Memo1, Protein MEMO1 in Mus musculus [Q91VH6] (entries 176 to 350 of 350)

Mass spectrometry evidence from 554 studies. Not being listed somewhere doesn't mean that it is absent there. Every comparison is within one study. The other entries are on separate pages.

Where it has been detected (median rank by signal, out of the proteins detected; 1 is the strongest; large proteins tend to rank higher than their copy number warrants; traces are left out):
- cortical cultures | no. 2000 of 4200 (1 study)
- hepatocytes | no. 2700 of 7600 (3 studies, 940 to 3100)
- microglia | no. 2400 of 6100 (8 studies, middle half 2000 to 2500)
- cortical astrocytes | no. 2500 of 6500 (1 study)
- Paneth cells (Mus musculus with Salmonella enterica) | no. 2100 of 4600 (1 study)
- GT1-7 cells | no. 1900 of 3700 (1 study)
- Paneth cells | no. 2100 of 4600 (1 study)
- Th17 cells | no. 2100 of 4600 (2 studies, 1600 to 2700)
- aorta | no. 2100 of 4600 (2 studies, 1700 to 2600)
- bone marrow-derived dendritic cells | no. 1800 of 3200 (1 study)
- diaphragm | no. 2500 of 6100 (1 study)
- 3T3-L1 adipocytes | no. 1700 of 3000 (1 study)
- mIMCD-3 cells | no. 2300 of 5100 (2 studies, 2000 to 2600)
- cortico-hippocampal neurons | no. 2000 of 3800 (1 study)
- B16-F10 cells | no. 2800 of 7400 (1 study)
- brain endothelial cells | no. 2800 of 7200 (1 study)
- pancreatic cancer organoids | no. 2300 of 5100 (1 study)
- spermatocytes | no. 2700 of 7000 (1 study)
- activated T cells | no. 1600 of 2300 (1 study)
- mast cells | no. 2700 of 6600 (1 study)
- gastruloids | no. 2400 of 5000 (1 study)
- small intestine | no. 2600 of 6000 (2 studies, 2400 to 2800)
- sciatic nerve | no. 2700 of 6400 (5 studies, 2200 to 3500)
- cancer-associated fibroblasts | no. 2500 of 5500 (1 study)
- hippocampus | no. 2800 of 6500 (15 studies, middle half 2300 to 3900)
- ileum | no. 2700 of 6100 (1 study)
- embryonic stem cells | no. 2500 of 5000 (20 studies, middle half 1800 to 2700)
- embryonic cerebral cortex | no. 2800 of 6200 (2 studies, 1800 to 3800)
- blastocyst | no. 2600 of 5200 (2 studies, 1900 to 3200)
- Y1 cells | no. 2100 of 3400 (1 study)
- skin fibroblasts | no. 2600 of 5400 (1 study)
- cortical cultures (Mus musculus with Human alphaherpesvirus 1) | no. 2300 of 4100 (1 study)
- dentate gyrus | no. 2500 of 4700 (1 study)
- lymph node T cells | no. 3100 of 7000 (1 study)
- synovial fluid cells | no. 2100 of 3100 (1 study)
- bone marrow monocytes | no. 2400 of 4100 (1 study)
- N9 microglia | no. 3000 of 6300 (1 study)
- cardiac outflow tract | no. 2900 of 6200 (1 study)
- cortical GFP-negative cells | no. 2100 of 3200 (1 study)
- blood myeloid cells | no. 2900 of 6000 (1 study)
- MIN6 cells | no. 3500 of 8300 (1 study)
- NSC-34 cells | no. 3000 of 6300 (1 study)
- naive CD4+ T cells | no. 2400 of 3800 (2 studies, 2100 to 2600)
- alveolar type 2 cells | no. 2300 of 3700 (1 study)
- kidney glomerulus | no. 3600 of 8800 (1 study)
- brain | no. 3100 of 6300 (20 studies, middle half 2500 to 3800)
- astrocytes | no. 3200 of 6800 (2 studies, 2700 to 3700)
- cerebellum | no. 3100 of 6300 (6 studies, 2300 to 4200)
- Hoxb8-derived neutrophils | no. 2500 of 3900 (1 study)
- corpus callosum | no. 2900 of 5100 (2 studies, 2600 to 3100)
- ML-1 cells | no. 3400 of 7000 (1 study)
- lung neutrophils | no. 2600 of 4200 (1 study)
- striatum | no. 3200 of 5800 (4 studies, 2700 to 5500)
- cortical neurons (Mus musculus with West Nile virus) | no. 2900 of 4800 (1 study)
- primary neurons | no. 4000 of 9200 (1 study)
- KPK cells | no. 2500 of 3700 (1 study)
- kidney tubules | no. 3300 of 6100 (2 studies, 3000 to 3600)
- spleen B cells | no. 3300 of 5900 (2 studies, 2900 to 3700)
- intestine | no. 3800 of 7800 (2 studies, 3200 to 4500)
- marginal zone B cells | no. 3000 of 4900 (1 study)
- dorsal root ganglion | no. 4100 of 8800 (2 studies, 3900 to 4200)
- splenic marginal zone B cells | no. 3000 of 4900 (1 study)
- naive CD8+ T cells | no. 3100 of 4700 (2 studies, 2900 to 3300)
- cerebral cortex | no. 3700 of 6900 (6 studies, 2500 to 4600)
- hypothalamus | no. 3800 of 7100 (3 studies, 2600 to 4000)
- cultured hippocampal neurons | no. 3000 of 4400 (1 study)
- nucleus accumbens | no. 3400 of 5400 (1 study)
- colon epithelial cells | no. 3900 of 6800 (3 studies, 1500 to 4200)
- midbrain | no. 3400 of 5100 (1 study)
- thalamus | no. 4500 of 8800 (1 study)
- cortical neurons | no. 3800 of 6200 (4 studies, 2800 to 5800)
- small intestine epithelium | no. 3300 of 4900 (1 study)
- peritoneal macrophages | no. 4000 of 6800 (1 study)
- splenic red pulp macrophages | no. 4000 of 6400 (1 study)
- embryo head | no. 4300 of 7400 (1 study)
- pluripotent stem cells | no. 4200 of 7000 (1 study)
- intestinal epithelial cells | no. 4300 of 7300 (1 study)
- glomerulus | no. 4100 of 6300 (3 studies, 3100 to 4900)
- prefrontal cortex | no. 4200 of 6200 (1 study)

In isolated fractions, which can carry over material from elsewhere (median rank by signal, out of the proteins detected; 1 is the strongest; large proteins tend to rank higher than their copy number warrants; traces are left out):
- RAW264.7 cells, phagosomes | no. 530 of 2800 (1 study)
- liver, nuclear extract | no. 830 of 6500 (1 study)
- mesothelial cells, cytosol | no. 780 of 4200 (1 study)
- embryonic fibroblasts, cytoplasm | no. 540 of 2000 (1 study)
- small intestinal epithelial cells, cytosol | no. 890 of 4900 (1 study)
- kidney, nuclear extract | no. 1100 of 7200 (1 study)
- embryonic stem cells, chromatin | no. 1100 of 7900 (1 study)
- C2C12 cells, cytoplasm | no. 1100 of 6900 (1 study)
- pancreatic cancer cells, culture medium | no. 750 of 2800 (1 study)
- hepatic stellate cells, cytosol | no. 840 of 3100 (1 study)
- liver, cytoplasm | no. 1300 of 6600 (1 study)
- mesothelial cells, membranes | no. 1300 of 6000 (1 study)
- bone marrow, cytoplasm | no. 1400 of 7300 (1 study)
- lung, nuclear extract | no. 1500 of 7400 (1 study)
- brain microvessels, microvascular fragments | no. 2600 of 9100 (1 study)

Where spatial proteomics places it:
- cytoplasm | liver

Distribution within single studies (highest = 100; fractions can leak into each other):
- left ventricle 100, right ventricle 80, left atrium 36, right atrium 34
- liver 100, kidney 87, brain 46
- thymus 100, spleen 34, kidney 26, lung 25
- BV-2 cells 100, cultured microglia 53, microglia 33
- liver 100, kidney 73, brain 43
- heart 100, bone marrow 100, spleen 95, skeletal muscle 75, down to lung 25
- paw skin 100, dorsal spinal cord 39, sciatic nerve 29, dorsal root ganglion 22
- fractions of neural stem cells: cytosol 100, whole 44, nucleus 8
- fractions of 4T1 cells: small extracellular vesicles 100, large extracellular vesicles 69, 2800 g pellet 53, blebbisomes 50, down to motile vesicles 34

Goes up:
- primary B cells from mouse lymph nodes, activated in culture; LPS + IL-4 stimulation vs naive: 2.5-fold (n=3)
- primary B cells from mouse lymph nodes; activated vs naive: 2.1-fold (n=3)
- CD19+ B cells sorted from lymph nodes of adult C57BL/6 mice; LPS and IL-4 (24 h) vs naive: 1.8-fold (n=3)
- B cells purified from lymph nodes of adult C57BL/6 mice; anti-CD40 (40 h) vs naive: 1.6-fold (n=3)
- B cells purified from lymph nodes of adult C57BL/6 mice; anti-CD40 + IL-4 (40 h) vs naive: 3-fold (n=3)
- B cells purified from lymph nodes of adult C57BL/6 mice; anti-IgM (40 h) vs naive: 3.2-fold (n=3)
- B cells purified from lymph nodes of adult C57BL/6 mice; anti-IgM + anti-CD40 (40 h) vs naive: 3.2-fold (n=3); this study has 2 more such comparisons
- single pre-implantation mouse embryos; FOXO inhibitor vs none, both under mTOR inhibitor for 5 days: 1.6-fold (n=4)
- CD8+ T cells from wild-type mice; CD3/CD28 stimulation for 48 h vs not stimulated, Foxk1 knockout: 2.9-fold (n=4)
- cultured mouse cells with wild-type ZNG1; Beng50 vs untreated, wild-type cells: 2-fold (n=4)
- mouse embryonic fibroblasts and early iPSC colonies during reprogramming with Yamanaka factors; day 3 vs day 0 of reprogramming, CYLD-deficient: 2.2-fold (n=3)
- mouse embryonic stem cells (E14TG2a) differentiated towards epiblast-like cells; 24 h of epiblast-like cell induction vs untreated: 1.8-fold (n=4)
- mouse embryonic stem cells (E14TG2a) differentiated towards epiblast-like cells; 48 h of epiblast-like cell induction vs untreated: 2.2-fold (n=4)
- mouse embryonic stem cells (E14TG2a) differentiated towards epiblast-like cells; 72 h of epiblast-like cell induction vs untreated: 1.7-fold (n=4)
- mouse E14Tg2a embryonic stem cells; serum/LIF steady state vs 2iL ground state: 1.5-fold (n=3)
- mouse E14Tg2a embryonic stem cells; epiblast-like stem cells (72 h) vs 2iL ground state: 1.9-fold (n=3)
- mouse E14Tg2a embryonic stem cells; 2iL to serum/LIF for 1 day vs 2iL: 1.9-fold (n=3)
- mouse E14Tg2a embryonic stem cells; 2iL to serum/LIF for 3 days vs 2iL: 2.3-fold (n=3)
- mouse E14Tg2a embryonic stem cells; 2iL to serum/LIF for 7 days vs 2iL: 1.8-fold (n=3)
- mouse embryonic stem cell-derived gastruloids; 120 h vs 0 h: 1.6-fold (n=3)
- medium conditioned for 24 h by gonadal white adipose tissue adipocytes from high-fat-diet-fed mice; medium from Atg7 knockout adipocytes vs medium from wild type adipocytes, both on high-fat diet: 1.9-fold (n=4)
- whole lenses of postnatal day 30 C57BL/6J mice vs whole lenses of postnatal day 1 C57BL/6J mice; postnatal day 30 vs postnatal day 1, wild type: 1.3-fold (n=3)
- lung of adult male C57BL/6 mice; LPS plus insulin vs saline control: quantified only in LPS + insulin (n=3)
- cultured primary mouse mast cells; IL-4 and IL-33 vs untreated: 1.8-fold (n=4)
- cultured primary mouse mast cells; IgE, IL-4 and IL-33 vs untreated: 2.1-fold (n=4)
- naive CD4+ T cells purified from spleens of mice; 24 h activation with anti-CD3/CD28 vs resting, young mice: 3.6-fold (n=3)
- primary hepatocytes isolated from liver of adult male C57BL/6NTac mice and 2D-cultured vs liver of adult male C57BL/6NTac mice; 24 h 2D culture of primary hepatocytes vs whole liver: quantified only in Cultured 24 h (n=8)
- prostate tissue of mice; hormone pellet (8 weeks) vs untreated: 16-fold (n=7)
- sorted male germ cells from mouse testis; early diplotene vs late pachytene spermatocytes: 2.2-fold (n=3)
- subcutaneous white adipose tissue of male C57BL/6J mice; cold (5 °C) vs thermoneutral (30 °C), 3 weeks: 1.7-fold (n=5)

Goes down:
- primary B cells from mouse lymph nodes; MYCi361 vs untreated, both activated: 1.6-fold (n=3)
- splenic CD23+ B cells from mice, purified and stimulated in vitro; TLR9 ligand added vs none, in wild-type B cells stimulated with anti-IgM and anti-CD40: 1.4-fold (n=4)
- single pre-implantation mouse embryos; mTOR inhibitor (5 days) vs normal E4.5: 2-fold (n=4)
- naive CD4 T cells sorted from lymph nodes of mice; Cct8 knockout vs wild type, activated 24 h: quantified only in WT 24 h (n=3)
- EpCAM+ colonic epithelial cells sorted from distal colon of C57BL/6 mice; wild-type C. rodentium-attached cells (6 dpi) vs uninfected: 1.4-fold (n=3)
- mouse embryonic fibroblasts and early iPSC colonies during reprogramming with Yamanaka factors; CYLD-deficient vs wild-type, day 3 of reprogramming: 2.1-fold (n=3)
- mouse embryonic fibroblasts and early iPSC colonies during reprogramming with Yamanaka factors; CYLD-deficient vs wild-type, day 4 of reprogramming: 1.8-fold (n=3)
- heart tissue of mice; heterozygous Chchd10 mutant knock-in vs wild type: 1.3-fold (n=4)
- neutrophils differentiated from mouse Hoxb8 cells for 4 days vs mouse Hoxb8 cell-derived progenitors, before differentiation; day 4 neutrophils vs day 0 progenitors, control cells: 2.1-fold (n=3)
- intestinal epithelial cells isolated from the colon of mice; wild-type Citrobacter rodentium infection vs uninfected: 1.4-fold (n=2)
- cytoplasmic fraction of livers from 3-month-old C57BL/6 mice; hepatocyte-specific Atg7 knockout vs control: 1.6-fold
- oocytes isolated from mouse ovaries; postnatal day 15 vs day 10: 2-fold (n=6)
- oocytes isolated from mouse ovaries; postnatal day 21 vs day 15: 2.3-fold (n=6)
- phagosomes isolated from RAW264.7 mouse macrophages; IFN-γ activation vs resting: 2.4-fold (n=3)
- spleen of C57BL/6J mice; 4 weeks vs 1 week of age: 1.9-fold (n=10)
- spleen of C57BL/6J mice; 8 weeks vs 4 weeks of age: 1.7-fold (n=10)
- superior mesenteric artery of 14-week-old mice; smooth muscle-specific LRP1 knockout vs wild type: quantified only in wild type (n=4)
- testes of adult mice; Mov10l1 conditional knockout vs littermate control: 2.1-fold (n=5)
- triceps muscle of mice; exercise training vs sedentary: 1.6-fold (n=5)

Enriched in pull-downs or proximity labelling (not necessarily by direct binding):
- affinity pull-downs from cultured mouse cells; wild-type bait pull-down vs control pull-down: quantified only in wild-type bait (n=3)
- GFP-Trap pull-downs from N-WASP CRISPR knockout mouse KPC pancreatic cancer cells stably expressing GFP or GFP-N-WASP; GFP-N-WASP pull-down vs GFP alone, both unstimulated for 15 min: 120-fold (n=3)
- GFP-Trap pull-downs from N-WASP CRISPR knockout mouse KPC pancreatic cancer cells stably expressing GFP or GFP-N-WASP; GFP-N-WASP pull-down vs GFP alone, both stimulated with LPA for 15 min: 150-fold (n=3)
- streptavidin pull-downs from prostate of mice; Avi-PLEKHS1 pull-down vs untagged control pull-down, Pten knockout: 2.9-fold (n=3)

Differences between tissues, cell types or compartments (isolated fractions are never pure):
- extracellular vesicles from mouse 4T1 breast cancer cells; MoVes vs small EVs: 2.6-fold lower (n=3)
- extracellular vesicles from mouse 4T1 breast cancer cells; MoVes vs large EVs: 2.4-fold lower (n=3)
- Mus musculus; brain capillary fraction vs whole brain lysate: 2.1-fold higher (n=4)
- Mus musculus; dorsal spinal cord vs dorsal root ganglia: 1.8-fold higher (n=6)
- Mus musculus; kidney vs brain: 1.9-fold higher (n=2)
- Mus musculus; kidney vs brain: 1.7-fold higher (n=2)
- Mus musculus nuclear extract; kidney vs liver, ZT7: 1.7-fold lower (n=3)
- heart tissue of mice; left atrium vs left ventricle: 2.5-fold lower (n=3)
- Mus musculus; liver vs brain: 2.2-fold higher (n=2)
- Mus musculus; liver vs brain: 2.3-fold higher (n=2)
- Mus musculus nuclear extract; lung vs liver, ZT7: 2.7-fold lower (n=3)
- Mus musculus nuclear extract; lung vs liver, ZT10: 3-fold lower (n=3)
- mouse neural stem cells; nucleus vs whole cell input: 5.3-fold lower (n=4)
- mouse neural stem cells; nucleus vs cytosol: 12-fold lower (n=4)
- Mus musculus; preCFU-E vs preMegE, both wild type: 1.6-fold higher (n=3)
- heart tissue of mice; right atrium vs right ventricle: 2.3-fold lower (n=3)
- Mus musculus T-cell blasts; exosomes vs parental cell lysate: 1.5-fold higher (n=3)
- Mus musculus; thymus vs spleen: 2.2-fold higher (n=3)